## Sarcoglycan epsilon (SGCE), Sus scrofa

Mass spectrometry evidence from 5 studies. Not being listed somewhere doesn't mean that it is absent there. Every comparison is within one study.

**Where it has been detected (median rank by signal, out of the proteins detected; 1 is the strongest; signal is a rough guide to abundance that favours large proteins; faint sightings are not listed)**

artery; #1200 of 2100 (1 study)
longissimus dorsi muscle; #3100 of 5100 (1 study)
right atrium; #3500 of 5200 (1 study)
lung; #4300 of 6100 (1 study)

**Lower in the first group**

backfat of Ningxiang barrow pigs; 360 days vs 60 days of age: 1.5-fold (n=3)
longissimus dorsi muscle of large-body Lijiang pigs; 6 months vs 0 months old, large-body Lijiang pigs: 3.4-fold (n=3)